# AHSA1, Activator of HSP90 ATPase activity 1, Chlorocebus sabaeus

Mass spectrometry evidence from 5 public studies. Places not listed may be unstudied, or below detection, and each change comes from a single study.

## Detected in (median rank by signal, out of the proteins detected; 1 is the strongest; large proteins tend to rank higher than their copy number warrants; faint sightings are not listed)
COS-7 cells; rank 920 of 7900 (1 study)
Vero E6 cells (Chlorocebus sabaeus with Severe acute respiratory syndrome coronavirus 2); rank 960 of 4300 (4 studies, 560 to 2000)
Vero E6 cells; rank 1500 of 5100 (2 studies, 590 to 2500)